rbsD (D-ribose pyranase) in Pseudomonas putida

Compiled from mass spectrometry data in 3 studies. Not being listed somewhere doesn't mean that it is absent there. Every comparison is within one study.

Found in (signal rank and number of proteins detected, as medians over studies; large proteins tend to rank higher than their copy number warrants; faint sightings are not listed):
cultured cells: rank 1400 of 3700 (1 study)

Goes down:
isoprenol vs no isoprenol, in Pseudomonas putida KT2440 strain HGL0638 cultured in M9 glucose medium: quantified only in 0638 no isoprenol (n=3)
isoprenol vs no isoprenol, in Pseudomonas putida KT2440 strain HGL0640 cultured in M9 glucose medium: quantified only in 0640 no isoprenol (n=3)
CRISPRi PP_0368+PP_0751+PP_4189 vs control strain, in Pseudomonas putida KT2440 CRISPRi strains engineered for isoprenol production: quantified only in control (n=3)